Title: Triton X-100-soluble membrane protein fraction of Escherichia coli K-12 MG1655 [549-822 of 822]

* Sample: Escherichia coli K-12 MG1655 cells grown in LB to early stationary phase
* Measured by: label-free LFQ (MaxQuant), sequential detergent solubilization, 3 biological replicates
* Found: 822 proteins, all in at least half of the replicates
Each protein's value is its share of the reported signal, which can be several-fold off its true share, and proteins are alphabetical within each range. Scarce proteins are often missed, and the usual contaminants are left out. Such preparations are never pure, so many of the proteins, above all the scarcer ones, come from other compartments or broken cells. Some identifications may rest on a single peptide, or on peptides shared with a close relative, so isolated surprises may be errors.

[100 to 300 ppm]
* appC, Cytochrome bd-II ubiquinol oxidase subunit 1
* dppB, Dipeptide transport system permease protein DppB
* focA, Formate channel FocA
* glcF, Glycolate oxidase iron-sulfur subunit
* gnd, 6-phosphogluconate dehydrogenase, decarboxylating
* hyaA, Hydrogenase-1 small chain
* kch, Voltage-gated potassium channel Kch
* ompR, DNA-binding dual transcriptional regulator OmpR
* proB, Glutamate 5-kinase
* rpoB, DNA-directed RNA polymerase subunit beta
* rsxG, Ion-translocating oxidoreductase complex subunit G
* upp, Uracil phosphoribosyltransferase
* waaF, Lipopolysaccharide heptosyltransferase 2
* ycbZ, Putative Lon protease homolog
* yebE, Inner membrane protein YebE
* yjiG, Inner membrane protein YjiG

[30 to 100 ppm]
* aceB, Malate synthase A
* ackA, Acetate kinase
* add, Adenosine deaminase
* alaA, Glutamate-pyruvate aminotransferase AlaA
* aldA, Lactaldehyde dehydrogenase
* aphA, Class B acid phosphatase
* arcA, Aerobic respiration control protein ArcA
* baeS, Signal transduction histidine-protein kinase BaeS
* barA, Signal transduction histidine-protein kinase BarA
* bcsB, Cyclic di-GMP-binding protein
* betA, Oxygen-dependent choline dehydrogenase
* btsS, Sensor histidine kinase BtsS
* clcA, H(+)/Cl(-) exchange transporter ClcA
* clsB, Cardiolipin synthase B
* cnoX, Chaperedoxin
* crl, Sigma factor-binding protein Crl
* csrD, RNase E specificity factor CsrD
* cvrA, K(+)/H(+) antiporter NhaP2
* dacB, D-alanyl-D-alanine carboxypeptidase DacB
* darP, Dual-action ribosomal maturation protein DarP
* dauA, C4-dicarboxylic acid transporter DauA
* dgcQ, Probable diguanylate cyclase DgcQ
* dnaB, Replicative DNA helicase DnaB
* dsdX, D-serine transporter DsdX
* elyC, Envelope biogenesis factor ElyC
* envZ, Sensor histidine kinase EnvZ
* ettA, Energy-dependent translational throttle protein EttA
* exuT, Hexuronate transporter
* fabB, 3-oxoacyl-[acyl-carrier-protein] synthase 1
* fabG, 3-oxoacyl-[acyl-carrier-protein] reductase FabG
* fabI, Enoyl-[acyl-carrier-protein] reductase [NADH] FabI
* fecE, Fe(3+) dicitrate transport ATP-binding protein FecE
* feoB, Fe(2+) transporter FeoB
* fhuA, Ferrichrome outer membrane transporter/phage receptor
* fhuC, Iron(3+)-hydroxamate import ATP-binding protein FhuC
* fiu, Catecholate siderophore receptor Fiu
* flgH, Flagellar L-ring protein
* flu, Antigen 43
* ftsB, Cell division protein FtsB
* ftsI, Peptidoglycan D,D-transpeptidase FtsI
* ftsK, DNA translocase FtsK
* ftsW, Probable peptidoglycan glycosyltransferase FtsW
* gatB, PTS system galactitol-specific EIIB component
* glcE, Glycolate oxidase subunit GlcE
* glgA, Glycogen synthase
* glgB, 1,4-alpha-glucan branching enzyme GlgB
* glmM, Phosphoglucosamine mutase
* glmU, Bifunctional protein GlmU
* glpG, Rhomboid protease GlpG
* gltK, Glutamate/aspartate import permease protein GltK
* gpmA, 2,3-bisphosphoglycerate-dependent phosphoglycerate mutase
* grxD, Glutaredoxin 4
* gyrA, DNA gyrase subunit A
* hdeB, Acid stress chaperone HdeB
* hisB, Histidine biosynthesis bifunctional protein HisB
* hscA, Chaperone protein HscA
* hslJ, Heat shock protein HslJ
* hypE, Carbamoyl dehydratase HypE
* icd, Isocitrate dehydrogenase [NADP]
* ihfA, Integration host factor subunit alpha
* ispG, 4-hydroxy-3-methylbut-2-en-1-yl diphosphate synthase (flavodoxin)
* JW5951/JW5936/JW5935/…, Transposase InsH for insertion sequence element IS5-18
* kdgR, HTH-type transcriptional regulator KdgR
* lipA, Lipoyl synthase
* lolA, Outer-membrane lipoprotein carrier protein
* lpxB, Lipid-A-disaccharide synthase
* lpxK, Tetraacyldisaccharide 4'-kinase
* lysS, Lysine--tRNA ligase
* lysU, Lysine--tRNA ligase, heat inducible
* macA, Macrolide export protein MacA
* macB, Macrolide export ATP-binding/permease protein MacB
* malX, PTS system maltose-specific EIICB component
* map, Methionine aminopeptidase
* mdh, Malate dehydrogenase
* mdlA, Multidrug resistance-like ATP-binding protein MdlA
* mdtK, Multidrug resistance protein MdtK
* metG, Methionine--tRNA ligase
* metK, S-adenosylmethionine synthase
* mlaE, Intermembrane phospholipid transport system permease protein MlaE
* mliC, Membrane-bound lysozyme inhibitor of C-type lysozyme
* mltA, Membrane-bound lytic murein transglycosylase A
* moaB, Molybdenum cofactor biosynthesis protein B
* mprA, Transcriptional repressor MprA
* mrdA, Peptidoglycan D,D-transpeptidase MrdA
* murP, PTS system N-acetylmuramic acid-specific EIIBC component
* nagC, DNA-binding transcriptional dual regulator NagC
* nagD, Ribonucleotide monophosphatase NagD
* napH, Ferredoxin-type protein NapH
* narY, Respiratory nitrate reductase 2 beta chain
* nhaA, Na(+)/H(+) antiporter NhaA
* nrfA, Cytochrome c-552
* nrfC, Protein NrfC
* nuoL, NADH-quinone oxidoreductase subunit L
* nusB, Transcription antitermination protein NusB
* pdeB, Probable cyclic di-GMP phosphodiesterase PdeB
* pdeK, Probable cyclic di-GMP phosphodiesterase PdeK
* perM, Putative permease PerM
* pheT, Phenylalanine--tRNA ligase beta subunit
* plaP, Low-affinity putrescine importer PlaP
* proQ, RNA chaperone ProQ
* proX, Glycine betaine/proline betaine-binding periplasmic protein
* prs, Ribose-phosphate pyrophosphokinase
* ptsI, Phosphoenolpyruvate-protein phosphotransferase
* pyrG, CTP synthase
* ratA, Ribosome association toxin RatA
* ravA, Regulatory ATPase RavA
* rbsA, Ribose import ATP-binding protein RbsA
* rbsC, Ribose import permease protein RbsC
* rhlB, ATP-dependent RNA helicase RhlB
* ridA, 2-iminobutanoate/2-iminopropanoate deaminase
* rlmN, Dual-specificity RNA methyltransferase RlmN
* rnc, Ribonuclease 3
* rpiA, Ribose-5-phosphate isomerase A
* rpoC, DNA-directed RNA polymerase subunit beta'
* rpsL, Small ribosomal subunit protein uS12
* rpsR, Small ribosomal subunit protein bS18
* rssA, NTE family protein RssA
* rsxB, Ion-translocating oxidoreductase complex subunit B
* rsxC, Ion-translocating oxidoreductase complex subunit C
* sanA, Protein SanA
* sapB, Putrescine export system permease protein SapB
* sbmA, Peptide antibiotic transporter SbmA
* sdaB, L-serine dehydratase 2
* sthA, Soluble pyridine nucleotide transhydrogenase
* sucD, Succinate--CoA ligase [ADP-forming] subunit alpha
* suhB, Nus factor SuhB
* tcyJ, L-cystine-binding protein TcyJ
* tcyL, L-cystine transport system permease protein TcyL
* tcyN, L-cystine transport system ATP-binding protein TcyN
* tdcG, L-serine dehydratase TdcG
* thiQ, Thiamine import ATP-binding protein ThiQ
* thrB, Homoserine kinase
* thrP, Threonine/serine transporter ThrP
* tktA, Transketolase 1
* trkA, Trk system potassium uptake protein TrkA
* typA, Translational GTPase TypA
* tyrR, HTH-type transcriptional regulatory protein TyrR
* ubiG, Ubiquinone biosynthesis O-methyltransferase
* udk, Uridine kinase
* ushA, Protein UshA
* uspB, Universal stress protein B
* uvrY, Response regulator UvrY
* valS, Valine--tRNA ligase
* waaL, O-antigen ligase
* waaO, Lipopolysaccharide glucosyltransferase WaaO
* waaQ, Lipopolysaccharide heptosyltransferase 3
* ybaB, Nucleoid-associated protein YbaB
* ybbP, Uncharacterized ABC transporter permease YbbP
* ybeZ, PhoH-like protein
* ybhS, Probable multidrug ABC transporter permease YbhS
* ybiO, Moderate conductance mechanosensitive channel YbiO
* ybiS, Probable L,D-transpeptidase YbiS
* ybjT, Putative NAD(P)-binding protein YbjT
* ydhJ, Uncharacterized protein YdhJ
* ydjZ, TVP38/TMEM64 family inner membrane protein YdjZ
* yeaG, Serine/threonine kinase YeaG
* yedF, Putative sulfur carrier protein YedF
* yejB, Inner membrane ABC transporter permease protein YejB
* yejE, Inner membrane ABC transporter permease protein YejE
* yejL, UPF0352 protein YejL
* yejM, Inner membrane protein YejM
* yfcC, Putative basic amino acid antiporter YfcC
* yfdC, Inner membrane protein YfdC
* yfdI, Uncharacterized protein YfdI
* yfhG, Uncharacterized protein YfhG
* yfiB, Putative lipoprotein YfiB
* yfiL, Uncharacterized protein YfiL
* yfjD, UPF0053 inner membrane protein YfjD
* yggN, Uncharacterized protein YggN
* ygiC, Putative acid--amine ligase YgiC
* yhfK, Uncharacterized protein YhfK
* yiiQ, Uncharacterized protein YiiQ
* yjbB, Putative inorganic phosphate export protein YjbB
* yjjU, Uncharacterized protein YjjU
* ykgG, Uncharacterized protein YkgG
* ynbE, Outer membrane lipoprotein YnbE
* yncE, Uncharacterized protein YncE
* ynhG, Probable L,D-transpeptidase YnhG
* yniB, Uncharacterized protein YniB
* ynjA, Uncharacterized protein YnjA
* yoaE, UPF0053 inner membrane protein YoaE
* yojI, ABC transporter ATP-binding/permease protein YojI
* yraR, Putative NAD(P)-binding protein YraR
* yrfF, Putative membrane protein IgaA homolog
* zapD, Cell division protein ZapD

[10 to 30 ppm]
* aroK, Shikimate kinase 1
* artM, Arginine ABC transporter permease protein ArtM
* asnA, Aspartate--ammonia ligase
* aspS, Aspartate--tRNA ligase
* betT, High-affinity choline transport protein
* ccmC, Heme exporter protein C
* cmk, Cytidylate kinase
* creC, Sensor protein CreC
* dksA, RNA polymerase-binding transcription factor DksA
* dnaX, DNA polymerase III subunit tau
* emtA, Endo-type membrane-bound lytic murein transglycosylase A
* fbp, Fructose-1,6-bisphosphatase class 1
* fimC, Chaperone protein FimC
* fsr, Fosmidomycin resistance protein
* galP, Galactose-proton symporter
* ghxQ, Guanine/hypoxanthine permease GhxQ
* glpX, Fructose-1,6-bisphosphatase 1 class 2
* greA, Transcription elongation factor GreA
* hprS, Sensor histidine kinase HprS
* hslO, 33 kDa chaperonin
* katE, Catalase HPII
* kdsA, 2-dehydro-3-deoxyphosphooctonate aldolase
* lldP, L-lactate permease
* luxS, S-ribosylhomocysteine lyase
* maeB, NADP-dependent malic enzyme
* mdfA, Multidrug transporter MdfA
* mdtB, Multidrug resistance protein MdtB
* mglB, D-galactose/methyl-galactoside binding periplasmic protein MglB
* mqo, Malate:quinone oxidoreductase
* mtgA, Biosynthetic peptidoglycan transglycosylase
* mukE, Chromosome partition protein MukE
* narU, Nitrate/nitrite transporter NarU
* narV, Respiratory nitrate reductase 2 gamma chain
* nfuA, Fe/S biogenesis protein NfuA
* parE, DNA topoisomerase 4 subunit B
* pdeA, Probable cyclic di-GMP phosphodiesterase PdeA
* pgi, Glucose-6-phosphate isomerase
* pmbA, Metalloprotease PmbA
* ppc, Phosphoenolpyruvate carboxylase
* ppiA, Peptidyl-prolyl cis-trans isomerase A
* ppsR, Phosphoenolpyruvate synthase regulatory protein
* prfB, Peptide chain release factor RF2
* proS, Proline--tRNA ligase
* purA, Adenylosuccinate synthetase
* purB, Adenylosuccinate lyase
* radA, DNA repair protein RadA
* rcnB, Nickel/cobalt homeostasis protein RcnB
* rssB, Regulator of RpoS
* sapF, Putrescine export system ATP-binding protein SapF
* serS, Serine--tRNA ligase
* sstT, Serine/threonine transporter SstT
* treA, Periplasmic trehalase
* trpS, Tryptophan--tRNA ligase
* ucpA, Oxidoreductase UcpA
* ugpC, sn-glycerol-3-phosphate import ATP-binding protein UgpC
* uhpT, Hexose-6-phosphate:phosphate antiporter
* waaA, 3-deoxy-D-manno-octulosonic acid transferase
* yajR, Inner membrane transport protein YajR
* ycaC, Probable hydrolase YcaC
* ycdY, Chaperone protein YcdY
* ydbL, Probable chaperone-like protein YdbL
* ydfZ, Putative selenoprotein YdfZ
* yfcZ, UPF0381 protein YfcZ
* yhhA, Uncharacterized protein YhhA
* yigA, Uncharacterized protein YigA
* yjdC, HTH-type transcriptional regulator YjdC
* ykgF, Uncharacterized electron transport protein YkgF

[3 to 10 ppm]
* gabD, Succinate-semialdehyde dehydrogenase [NADP(+)] GabD
* gabT, 4-aminobutyrate aminotransferase GabT
* pepT, Peptidase T
* torS, Sensor protein TorS
* ybjS, Uncharacterized protein YbjS
* ymdF, Uncharacterized protein YmdF